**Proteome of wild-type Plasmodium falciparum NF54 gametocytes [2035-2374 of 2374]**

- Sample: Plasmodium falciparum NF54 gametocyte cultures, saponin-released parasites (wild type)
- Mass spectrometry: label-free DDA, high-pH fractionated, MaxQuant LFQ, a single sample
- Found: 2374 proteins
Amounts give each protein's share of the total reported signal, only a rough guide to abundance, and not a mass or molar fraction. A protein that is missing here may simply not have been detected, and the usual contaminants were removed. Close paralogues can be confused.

| Rank | Symbol | Name | Amount (ppm) |
| --- | --- | --- | --- |
| 2035 | MAL13P1.370 | KIF-binding protein | 11 |
| 2036 | PFA_0260c | Cyclase-associated protein | 11 |
| 2037 | PF14_0666 | Uncharacterized protein | 11 |
| 2038 | MAL13P1.146 | AMP deaminase | 11 |
| 2039 | PF3D7_0107800 | Double-strand break repair protein MRE11 | 11 |
| 2040 | PF14_0738 | Lysophospholipase, putative | 11 |
| 2041 | PFL0615w | Tetratricopeptide repeat protein, putative | 11 |
| 2042 | PFC0875w | ABC transporter I family member 1, putative | 11 |
| 2043 | PFL1705w | CCR4-NOT transcription complex subunit 4, putative | 11 |
| 2044 | PFC1060c | U4/U6.U5 tri-snRNP-associated protein 1, putative | 11 |
| 2045 | PF3D7_1345900 | Kinetochore protein SPC25 | 11 |
| 2046 | PF3D7_1372300 | PRESAN domain-containing protein | 11 |
| 2047 | PF14_0427 | Prolyl hydroxylase-like protein, putative | 11 |
| 2048 | PF14_0312 | HID1 domain-containing protein, putative | 11 |
| 2049 | PF3D7_1414500 | Atypical protein kinase, ABC-1 family, putative | 11 |
| 2050 | PF14_0069 | t-SNARE coiled-coil homology domain-containing protein | 11 |
| 2051 | PF14_0583 | Uncharacterized protein | 11 |
| 2052 | PFL1215c | SANT domain-containing protein | 11 |
| 2053 | PF08_0026 | Protein KRI1, putative | 11 |
| 2054 | PFE0450w | Structural maintenance of chromosomes protein 4 | 11 |
| 2055 | PFE0335w | Transcription factor 25, putative | 11 |
| 2056 | VPS60 | Putative vacuolar protein sorting-associated protein 60 | 11 |
| 2057 | PFI1245c | Serine/threonine-protein phosphatase | 10 |
| 2058 | PF13_0082 | Transmembrane emp24 domain-containing protein, putative | 10 |
| 2059 | PF11_0389 | Calcium-binding protein, putative | 10 |
| 2060 | SufC | Iron-sulfur cluster assembly protein SufC | 10 |
| 2061 | PFI0310w | Maf-like protein, putative | 10 |
| 2062 | MAL13P1.105 | Protein phosphatase PP2A regulatory subunit A, putative | 10 |
| 2063 | PF10_0246a | ATP synthase mitochondrial F1 complex assembly factor 2, putative | 10 |
| 2064 | PFE1040c | CDC73 domain-containing protein, putative | 10 |
| 2065 | PFF0625w | Nucleolar GTP-binding protein 1 | 10 |
| 2066 | PFI1375w | Cytochrome c oxidase subunit 6B, putative | 10 |
| 2067 | PF3D7_0514600 | Ribose-5-phosphate isomerase | 10 |
| 2068 | PFD0290w | Uncharacterized protein | 10 |
| 2069 | PF08_0134 | Uncharacterized protein | 10 |
| 2070 | PFF1240w | Poly(A) polymerase | 10 |
| 2071 | PFE0930w | WD repeat-containing protein 26, putative | 10 |
| 2072 | PF11_0356 | GPI inositol-deacylase | 10 |
| 2073 | PF3D7_0720900 | Tetratricopeptide repeat protein, putative | 10 |
| 2074 | PFF1475c | Uncharacterized protein | 10 |
| 2075 | MAL7P1.28 | Ribonucleases P/MRP protein subunit POP1, putative | 10 |
| 2076 | MAL8P1.41 | RWD domain-containing protein, putative | 10 |
| 2077 | PF07_0042 | Uncharacterized protein | 10 |
| 2078 | PF07_0058 | Uncharacterized protein | 9.9 |
| 2079 | PF11_0342 | Erythrocyte membrane protein pfemp3 | 9.9 |
| 2080 | PF14_0176 | DEK-C domain-containing protein | 9.8 |
| 2081 | PF11_0168a | Serine esterase, putative | 9.8 |
| 2082 | PFE1440c | Uncharacterized protein | 9.8 |
| 2083 | PF11_0116 | tRNA m5C-methyltransferase, putative | 9.8 |
| 2084 | PF14_0783 | Replication factor A protein 3, putative | 9.8 |
| 2085 | PF14_0217 | Glutamic acid-rich protein | 9.8 |
| 2086 | PF10_0320 | RNA polymerase II-associated protein 1, putative | 9.8 |
| 2087 | PFD0330w | KLRAQ domain-containing protein | 9.8 |
| 2088 | PF11_0445 | DNA-directed RNA polymerases I and III subunit RPAC1, putative | 9.8 |
| 2089 | PFF0775w | Pyridoxal kinase | 9.8 |
| 2090 | PF10_0309 | DEAD/DEAH box helicase, putative | 9.8 |
| 2091 | PFL2535w | PRESAN domain-containing protein | 9.7 |
| 2092 | PF11_0458 | Transcription initiation factor IIF subunit beta, putative | 9.7 |
| 2093 | PF3D7_1327700 | Regulator of nonsense transcripts 3B, putative | 9.7 |
| 2094 | PFI0150c | Protein RER1 | 9.7 |
| 2095 | FPPCON_ENSBTAP00000024146 | Contaminant: Similar 97% to A2MG_BOVIN Alpha-2-macroglobulin | 9.6 |
| 2096 | PF3D7_1111600 | Endonuclease/exonuclease/phosphatase family protein, putative | 9.6 |
| 2097 | PFF0265c | Calcium-binding protein, putative | 9.6 |
| 2098 | PF14_0618 | Conserved oligomeric Golgi complex subunit 6 | 9.6 |
| 2099 | PFI0336w | Uncharacterized protein | 9.6 |
| 2100 | PF14_0311 | SF-assemblin, putative | 9.5 |
| 2101 | PF14_0433 | RNA-binding protein, putative | 9.5 |
| 2102 | PFL1485w | Pre-mRNA-splicing regulator, putative | 9.5 |
| 2103 | PFL2200w | Ankyrin-repeat protein, putative | 9.5 |
| 2104 | PFL1335w | Uncharacterized protein | 9.5 |
| 2105 | PFF0120w | Geranylgeranyl transferase type-2 subunit beta | 9.5 |
| 2106 | PF14_0688 | Pre-mRNA-splicing factor ISY1, putative | 9.4 |
| 2107 | PF13_0038 | Uncharacterized protein | 9.4 |
| 2108 | MAL13P1.341 | Ribosome biogenesis protein MRT4, putative | 9.3 |
| 2109 | PF3D7_0928150 | Uncharacterized protein | 9.3 |
| 2110 | PFD0855c | Uncharacterized protein | 9.3 |
| 2111 | PF3D7_1238400 | Uncharacterized protein | 9.3 |
| 2112 | PF08_0056 | Zinc finger protein, putative | 9.2 |
| 2113 | PF14_0304 | Importin N-terminal domain-containing protein | 9.2 |
| 2114 | PF11_0119 | Protein transport protein BOS1, putative | 9.1 |
| 2115 | PF10_0257 | Uncharacterized protein | 9.1 |
| 2116 | PFI1650w | General transcription and DNA repair factor IIH helicase subunit XPD | 9.1 |
| 2117 | PF13_0286 | Putative rRNA methyltransferase | 9 |
| 2118 | PF14_0175 | Protein PF3D7_1417600 | 8.9 |
| 2119 | PF3D7_1249600 | Leucine-rich repeat protein | 8.9 |
| 2120 | PF11_0370 | 3-oxo-5-alpha-steroid 4-dehydrogenase, putative | 8.9 |
| 2121 | PFB0560w | Uncharacterized protein | 8.8 |
| 2122 | PFA_0285c | Cyclin-dependent kinases regulatory subunit | 8.8 |
| 2123 | Pfnek-2 | NIMA related kinase 2 | 8.8 |
| 2124 | PFE1225w | 50S ribosomal protein L12, apicoplast, putative | 8.8 |
| 2125 | MAL13P1.34 | RED-like protein, putative | 8.8 |
| 2126 | PES | Pescadillo homolog | 8.8 |
| 2127 | PF07_0021 | Uncharacterized protein PF07_0021 | 8.7 |
| 2128 | PF14_0677 | RNA 3-terminal phosphate cyclase-like protein, putative | 8.6 |
| 2129 | MAL7P1.88 | Thioredoxin-like protein | 8.6 |
| 2130 | CDS | Phosphatidate cytidylyltransferase | 8.6 |
| 2131 | PF3D7_1347400 | Uncharacterized protein | 8.6 |
| 2132 | MAL8P1.149 | Uncharacterized protein | 8.5 |
| 2133 | PFL0450c | Mago-binding protein, putative | 8.5 |
| 2134 | eIK1 | Eukaryotic translation initiation factor 2-alpha kinase 1 | 8.5 |
| 2135 | PF14_0180 | Uncharacterized protein | 8.5 |
| 2136 | PFA_0165c | RING-type domain-containing protein | 8.5 |
| 2137 | PF11_0152 | GTPase-activating protein, putative | 8.5 |
| 2138 | PFI1180w | Patatin-like phospholipase, putative | 8.4 |
| 2139 | PFI0780w | Uncharacterized protein | 8.4 |
| 2140 | PF13_0017 | Uncharacterized protein | 8.4 |
| 2141 | PF3D7_1340100 | Exosome complex component RRP42, putative | 8.3 |
| 2142 | PF11_0252 | BEACH domain-containing protein, putative | 8.3 |
| 2143 | PF14_0155 | Serine palmitoyltransferase, putative | 8.3 |
| 2144 | PFL0560c | DNA helicase | 8.3 |
| 2145 | MAL13P1.313 | Uncharacterized protein | 8.3 |
| 2146 | PF14_0268 | Uncharacterized protein | 8.2 |
| 2147 | PFF1270c | Uncharacterized protein | 8.2 |
| 2148 | pcd | 4a-hydroxytetrahydrobiopterin dehydratase | 8.2 |
| 2149 | MAL13P1.32 | MORN repeat protein, putative | 8.1 |
| 2150 | MAL13P1.335 | Phosphatidylserine synthase, putative | 8.1 |
| 2151 | PFL0545w | Kinesin-7, putative | 8.1 |
| 2152 | PF10_0279 | Partial CSTF domain-containing protein, putative | 8 |
| 2153 | PF3D7_1326500 | Uncharacterized protein | 8 |
| 2154 | PfTKL-3 | Tyrosine kinase-like protein | 7.9 |
| 2155 | PF11_0348 | RNA (Uracil-5-)methyltransferase, putative | 7.9 |
| 2156 | PF13_0293 | Histone-lysine N-methyltransferase, putative | 7.9 |
| 2157 | PFF1385c | DNA methyltransferase 1-associated protein 1, putative | 7.9 |
| 2158 | PfiTPT | Phosphoenolpyruvate/phosphate translocator | 7.8 |
| 2159 | RPL37A | Large ribosomal subunit protein eL43 | 7.8 |
| 2160 | PfSyn5 | Syntaxin, Qa-SNARE family | 7.8 |
| 2161 | PF14_0313 | Uncharacterized protein | 7.8 |
| 2162 | PF11_0290 | Uncharacterized protein | 7.8 |
| 2163 | PFE0745w | Uncharacterized protein | 7.8 |
| 2164 | MAL8P1.10 | Coiled-coil domain-containing protein 124, putative | 7.8 |
| 2165 | PF11_0483 | CAAX farnesyltransferase subunit beta | 7.8 |
| 2166 | PFB0920w | DnaJ protein, putative | 7.7 |
| 2167 | PF14_0336 | Clathrin light chain | 7.7 |
| 2168 | PF3D7_1319600 | ACDC domain-containing protein, putative | 7.7 |
| 2169 | PFC1050w | Survival motor neuron-like protein | 7.7 |
| 2170 | PF14_0031b | Uncharacterized protein | 7.6 |
| 2171 | PF11_0360 | Uncharacterized protein | 7.5 |
| 2172 | PFC0100c | Pre-mRNA-splicing factor PRP46, putative | 7.5 |
| 2173 | PF3D7_1477600 | Surface-associated interspersed protein 14.1 (SURFIN 14.1) | 7.5 |
| 2174 | PF08_0064 | Vacuolar protein sorting-associated protein 2, putative | 7.5 |
| 2175 | PF07_0099 | Proteasome assembly chaperone 4, putative | 7.4 |
| 2176 | MAL13P1.304 | Uncharacterized protein MAL13P1.304 | 7.4 |
| 2177 | MAL7P1.129 | Uncharacterized protein | 7.4 |
| 2178 | PFD0355c | Aminoacyl-tRNA hydrolase | 7.4 |
| 2179 | PF07_0014 | Leucine-rich repeat and coiled-coil domain-containing protein PF3D7_0703800 | 7.4 |
| 2180 | PFD0487c | Actin-like protein, putative | 7.3 |
| 2181 | PF14_0473 | Exosome complex exonuclease RRP6 | 7.3 |
| 2182 | PF3D7_1352400 | Uncharacterized protein | 7.3 |
| 2183 | PFD1090c | AP complex subunit sigma | 7.2 |
| 2184 | PF13_0107 | Uncharacterized protein | 7.2 |
| 2185 | MAL8P1.73 | Rhoptry neck protein 5 | 7.2 |
| 2186 | PFB0115w | Translation-enhancing factor | 7.2 |
| 2187 | PfORC2 | Origin recognition complex subunit 2 | 7.2 |
| 2188 | PF11_0227 | Serine/threonine protein kinase, putative | 7.2 |
| 2189 | PFF1065c | Uncharacterized protein | 7.2 |
| 2190 | MAL8P1.81 | Phosphopantothenoylcysteine decarboxylase, putative | 7.1 |
| 2191 | PF14_0784 | Nucleolar protein 10 | 7.1 |
| 2192 | PFC0905c | Oocyst capsule protein Cap380 | 7 |
| 2193 | PFF1495w | TPH domain-containing protein, putative | 7 |
| 2194 | PFA_0320w | Uncharacterized protein | 7 |
| 2195 | PF14_0386 | AP-3 complex subunit mu, putative | 6.9 |
| 2196 | PFB0090c | Knob associated heat shock protein 40 | 6.8 |
| 2197 | PF3D7_1328000 | Inner centromere protein ARK-binding domain-containing protein | 6.8 |
| 2198 | PFL1030w | Inner membrane complex protein 1h, putative | 6.8 |
| 2199 | PFI1210w | Uncharacterized protein | 6.8 |
| 2200 | PF11_0487 | Peroxisome assembly protein 22, putative | 6.8 |
| 2201 | PF11_0265 | Mitochondrial import inner membrane translocase subunit TIM44, putative | 6.8 |
| 2202 | MAL8P1.53 | Dynamin_N domain-containing protein | 6.7 |
| 2203 | PF10_0021 | PRESAN domain-containing protein | 6.7 |
| 2204 | PF14_0736 | Uncharacterized protein | 6.7 |
| 2205 | PF11_0277 | Autophagy-related protein 23, putative | 6.7 |
| 2206 | PFI1200w | Uncharacterized protein | 6.7 |
| 2207 | MAL13P1.132 | Micro-fibrillar-associated protein, putative | 6.7 |
| 2208 | PF3D7_1352200 | U3 small nucleolar RNA-associated protein 15, putative | 6.7 |
| 2209 | PF14_0121 | MORN repeat protein | 6.6 |
| 2210 | Prt1 | mRNA-capping enzyme subunit beta | 6.6 |
| 2211 | MAL8P1.154 | Lysine-specific histone demethylase, putative | 6.6 |
| 2212 | PF13_0067 | GYF domain-containing protein, putative | 6.5 |
| 2213 | PF11_0192 | Histone acetyltransferase | 6.5 |
| 2214 | PFI0545w | Uncharacterized protein | 6.5 |
| 2215 | A0A143ZVD1 | Glutaredoxin domain-containing protein | 6.5 |
| 2216 | PFC0970w | Cyclic amine resistance locus protein | 6.4 |
| 2217 | PF13_0076 | EMP1-trafficking protein | 6.4 |
| 2218 | PFB0600c | Transmembrane protein | 6.4 |
| 2219 | PF3D7_1357400 | DUF4211 domain-containing protein | 6.3 |
| 2220 | PFI1660w | ATP synthase-associated protein, putative | 6.3 |
| 2221 | PFE0705c | DNA helicase | 6.3 |
| 2222 | PF11_0339 | Glycine cleavage system H protein | 6.3 |
| 2223 | PF14_0048 | GTPase-activating protein, putative | 6.2 |
| 2224 | PFF0935c | Uncharacterized protein | 6.2 |
| 2225 | PF14_0554 | Protein PET117, putative | 6.2 |
| 2226 | PFC0705c | Uncharacterized protein | 6.2 |
| 2227 | PF14_0354 | Pantothenate kinase 2, putative | 6.1 |
| 2228 | PFA_0505c | DNA-directed RNA polymerase II subunit RPB9, putative | 6.1 |
| 2229 | PFI0520w | Actin-like protein, putative | 6.1 |
| 2230 | PF14_0409 | Uncharacterized protein | 6 |
| 2231 | PF14_0753 | Uncharacterized protein | 6 |
| 2232 | PFI0810c | Ubiquitin fusion degradation protein 1 | 6 |
| 2233 | PF3D7_1337500 | Uncharacterized protein | 6 |
| 2234 | PF11_0080 | Uncharacterized protein | 6 |
| 2235 | MAL7P1.16 | Uncharacterized protein | 6 |
| 2236 | PF14_0264 | Protein kinase, putative | 5.9 |
| 2237 | IscA2 | Iron-sulfur assembly protein IscA2 | 5.9 |
| 2238 | PF08_0128 | Peptidyl-prolyl cis-trans isomerase | 5.9 |
| 2239 | PF10_0177b | Peptidase, putative | 5.9 |
| 2240 | PF11_0185 | Uncharacterized protein | 5.8 |
| 2241 | PF14_0663 | Uncharacterized protein | 5.8 |
| 2242 | PF13_0018 | LisH domain-containing protein, putative | 5.8 |
| 2243 | PFL1935c | Vacuolar protein sorting-associated protein 16, putative | 5.7 |
| 2244 | ROM10 | Rhomboid protease ROM10 | 5.6 |
| 2245 | PFI1600w | CSTF domain-containing protein, putative | 5.6 |
| 2246 | ACS3 | Acyl-CoA synthetase | 5.6 |
| 2247 | PF14_0307 | RNA methyltransferase, putative | 5.6 |
| 2248 | PF3D7_1363500 | CCR4 domain-containing protein 2, putative | 5.6 |
| 2249 | PFS12P | Surface protein P12p | 5.5 |
| 2250 | PFE0980c | CCR4 domain-containing protein 1, putative | 5.5 |
| 2251 | PF11_0378 | Uncharacterized protein | 5.5 |
| 2252 | A0A144A255 | Uncharacterized protein | 5.5 |
| 2253 | Pfj1 | Chaperone protein DnaJ | 5.5 |
| 2254 | PF14_0013 | Uncharacterized J domain-containing protein PF3D7_1401100 | 5.5 |
| 2255 | PF11_0259 | Ribosome biogenesis regulatory protein | 5.4 |
| 2256 | PF3D7_1326000 | Uncharacterized protein | 5.4 |
| 2257 | MAL13P1.410 | Uncharacterized protein | 5.3 |
| 2258 | PFI0335w | Tubulin-folding cofactor B | 5.3 |
| 2259 | PF10_0281 | Merozoite TRAP-like protein | 5.3 |
| 2260 | PF11_0380 | DnaJ protein, putative | 5.3 |
| 2261 | MAL8P1.146 | Filament assembling protein, putative | 5.3 |
| 2262 | PFF1165c | SURP motif domain-containing protein | 5.2 |
| 2263 | MAL7P1.83 | Macro domain-containing protein | 5.2 |
| 2264 | PFD0150w | Pre-mRNA splicing factor, putative | 5.2 |
| 2265 | PFB0194w | Uncharacterized protein | 5.1 |
| 2266 | PF3D7_0831600 | Cytoadherence linked asexual protein 8 | 5.1 |
| 2267 | PFE1605w | Lysine-rich membrane-associated PHISTb protein | 5 |
| 2268 | PF13_0015 | Uncharacterized protein | 5 |
| 2269 | PF14_0018 | PRESAN domain-containing protein | 5 |
| 2270 | PFL1690w | PIH1 domain-containing protein, putative | 5 |
| 2271 | PF13_0250 | WD repeat-containing protein 92, putative | 5 |
| 2272 | PFD0560w | Uncharacterized protein | 4.9 |
| 2273 | PFL1635w | Sentrin-specific protease 1 | 4.9 |
| 2274 | PF10_0057a | DnaJ protein, putative | 4.7 |
| 2275 | SERA5 | Serine-repeat antigen protein 5 | 4.7 |
| 2276 | PF14_0193 | Cleavage and polyadenylation specificity factor subunit 4, putative | 4.7 |
| 2277 | PF08_0033 | Inner membrane complex protein 1i, putative | 4.6 |
| 2278 | PFL1375w | Uncharacterized protein | 4.6 |
| 2279 | PF14_0414 | Gamma-tubulin complex component, putative | 4.5 |
| 2280 | PFI1425w | Transcription initiation factor TFIID subunit 7, putative | 4.5 |
| 2281 | Bet1 | Syntaxin-6, putative | 4.5 |
| 2282 | PF3D7_0509300 | Uncharacterized protein | 4.4 |
| 2283 | PF11_0453 | ATP-dependent (S)-NAD(P)H-hydrate dehydratase | 4.4 |
| 2284 | PF07_0006 | Sporozoite threonine and asparagine-rich protein | 4.4 |
| 2285 | PF14_0561 | DNA-directed RNA polymerase III subunit RPC5, putative | 4.3 |
| 2286 | PFB0655c | Protein LTV1 homolog | 4.3 |
| 2287 | PF3D7_1345400 | Uncharacterized protein | 4.3 |
| 2288 | FP2B/FP2A | Falcipain-2b | 4.3 |
| 2289 | PFD0235c | Uncharacterized protein | 4.3 |
| 2290 | MAL13P1.24 | Uncharacterized protein | 4.2 |
| 2291 | PF13_0087 | tRNA (adenine(58)-N(1))-methyltransferase | 4.2 |
| 2292 | PF07_0108 | Uncharacterized protein | 4.2 |
| 2293 | PF3D7_1350500 | OTU domain-containing protein | 4.1 |
| 2294 | PF14_0616 | ATP-dependent zinc metalloprotease FTSH, putative | 4.1 |
| 2295 | PF3D7_1360400 | Uncharacterized protein | 4.1 |
| 2296 | PFC0080c | Uncharacterized protein | 4.1 |
| 2297 | PF11_0344 | Apical membrane antigen 1 | 4.1 |
| 2298 | PFE0095c | Trafficking protein particle complex subunit 13 N-terminal domain-containing protein | 4 |
| 2299 | PFB0775w | Plasmodium RESA N-terminal domain-containing protein | 4 |
| 2300 | MAL7P1.37 | Histone deacetylase complex subunit SAP18, putative | 4 |
| 2301 | PF07_0015 | tRNA m5C-methyltransferase, putative | 4 |
| 2302 | PF10_0331a | Uncharacterized protein | 3.9 |
| 2303 | PFD0905w | RNA-binding protein NOB1, putative | 3.9 |
| 2304 | PF10_0344 | Glutamate-rich protein GLURP | 3.8 |
| 2305 | PF11_0361 | PQ-loop repeat-containing protein | 3.8 |
| 2306 | PF07_0011 | Cytosolic iron-sulfur assembly component 2, putative | 3.8 |
| 2307 | PF11_0506 | Antigen 332, DBL-like protein | 3.8 |
| 2308 | MAL13P1.177 | DNA replication complex GINS protein, putative | 3.8 |
| 2309 | MAL13P1.28 | AAR2 protein, putative | 3.7 |
| 2310 | PF3D7_1357700 | U3 small nucleolar RNA-associated protein 21, putative | 3.6 |
| 2311 | PFC0335c | Uncharacterized protein | 3.6 |
| 2312 | ROPE | Repetitive organellar protein | 3.6 |
| 2313 | MAL8P1.20 | Uncharacterized protein | 3.5 |
| 2314 | MAL13P1.131 | Uncharacterized protein | 3.5 |
| 2315 | PFE1600w | PRESAN domain-containing protein | 3.5 |
| 2316 | PFC0910w | Nicotinamidase, putative | 3.5 |
| 2317 | PFE1300w | Uncharacterized protein | 3.4 |
| 2318 | REX4 | Ring-exported protein 4 | 3.3 |
| 2319 | PF11_0488 | Serine/threonine protein kinase, putative | 3.3 |
| 2320 | RBM22 | Pre-mRNA-splicing factor RBM22 homolog | 3.3 |
| 2321 | PFD0775c | RNA-binding protein, putative | 3.3 |
| 2322 | PF10_0206 | Uncharacterized protein | 3.3 |
| 2323 | PFB0540w | Transcription factor with AP2 domain(S) | 3.2 |
| 2324 | PF14_0556 | Uncharacterized protein | 3.2 |
| 2325 | PF3D7_0527900 | ATP-dependent RNA helicase DDX41, putative | 3.2 |
| 2326 | PF10_0096 | Heptatricopeptide repeat-containing protein, putative | 3.2 |
| 2327 | eba-175 | Erythrocyte binding antigen-175 | 3.2 |
| 2328 | PFD1065c | Uncharacterized protein | 3.2 |
| 2329 | PF14_0197 | DNL-type zinc finger protein | 3.2 |
| 2330 | PF11_0455 | Coiled-coil domain-containing protein PF3D7_1144200 | 3.1 |
| 2331 | PFB0760w | MtN3-like protein | 3.1 |
| 2332 | PF14_0148 | Uracil-DNA glycosylase | 3.1 |
| 2333 | PF3D7_1358400 | Uncharacterized protein | 3 |
| 2334 | PF14_0108 | Uncharacterized protein | 3 |
| 2335 | PFI1540w | PIH1 domain-containing protein, putative | 3 |
| 2336 | PFF1280w | CRAL/TRIO domain-containing protein, putative | 3 |
| 2337 | PF14_0236 | Zinc finger protein, putative | 3 |
| 2338 | emp3 | Erythrocyte membrane protein 3 | 3 |
| 2339 | PFL1115w | Nucleus export protein BRR6, putative | 2.9 |
| 2340 | PF14_0781 | Uncharacterized protein | 2.9 |
| 2341 | PF11_0166 | Uncharacterized protein | 2.9 |
| 2342 | PFL1340c | Uncharacterized protein | 2.9 |
| 2343 | PF11_0400 | WD repeat-containing protein, putative | 2.8 |
| 2344 | PF10_0277 | rRNA-processing protein EBP2, putative | 2.8 |
| 2345 | PF14_0037 | DNA-directed RNA polymerase II subunit RPB4, putative | 2.7 |
| 2346 | PFB0675w | Uncharacterized protein | 2.6 |
| 2347 | PFE0440w | Uncharacterized protein | 2.6 |
| 2348 | PF14_0610 | Zinc finger protein, putative | 2.6 |
| 2349 | PFI1490c | Peptidyl-prolyl cis-trans isomerase | 2.5 |
| 2350 | PF10_0018 | Exported lipase 1 | 2.5 |
| 2351 | PFC0815c | Uncharacterized protein | 2.5 |
| 2352 | PFE0070w | Interspersed repeat antigen | 2.4 |
| 2353 | PF10_0190 | Uncharacterized protein | 2.3 |
| 2354 | PF11_0289 | TFIIS central domain-containing protein, putative | 2.2 |
| 2355 | PFI0785c | Major facilitator superfamily domain-containing protein, putative | 2.2 |
| 2356 | PF11_0203 | ATP-dependent zinc metalloprotease FTSH, putative | 2.1 |
| 2357 | PF11_0124 | Peptidyl-prolyl cis-trans isomerase, putative | 1.9 |
| 2358 | PF14_0030 | Uncharacterized protein | 1.9 |
| 2359 | RAMA | Rhoptry-associated membrane antigen | 1.8 |
| 2360 | PF3D7_1338700 | Uncharacterized protein | 1.8 |
| 2361 | PF14_0512 | Uncharacterized protein | 1.8 |
| 2362 | PF10_0322 | S-adenosylmethionine decarboxylase/ornithine decarboxylase | 1.8 |
| 2363 | PFF0870w | CCAAT-box DNA binding protein subunit B | 1.7 |
| 2364 | PFD0245c | ATP-dependent RNA helicase DDX51, putative | 1.6 |
| 2365 | PFE1260c | Uncharacterized protein | 1.5 |
| 2366 | PFI1320c | Replication termination factor, putative | 1.5 |
| 2367 | PFF0460w | Uncharacterized protein | 1.3 |
| 2368 | PF3D7_1403400 | NYD-SP28_assoc domain-containing protein | 1.2 |
| 2369 | PF11_0326 | Kelch domain-containing protein, putative | 0.88 |
| 2370 | PFL0355c | Small subunit rRNA processing factor, putative | 0.87 |
| 2371 | PF10_0171 | ING domain-containing protein | 0.8 |
| 2372 | PF14_0594 | Uncharacterized protein | 0.73 |
| 2373 | PFI1225w | Uncharacterized protein | 0.69 |
| 2374 | PFF1200w | GAS8-like protein, putative | 0.53 |